# RPIA (Uncharacterized protein) in Cavia porcellus

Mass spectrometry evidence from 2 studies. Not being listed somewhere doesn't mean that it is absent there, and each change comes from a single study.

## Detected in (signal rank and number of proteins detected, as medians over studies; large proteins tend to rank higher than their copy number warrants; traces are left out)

  sclera  #2100 of 6100 (1 study)
  choroid  #2600 of 6700 (1 study)

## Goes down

  left ventricle free wall of guinea pig hearts | aortic constriction plus isoproterenol heart failure vs sham control | 1.4× (n=4)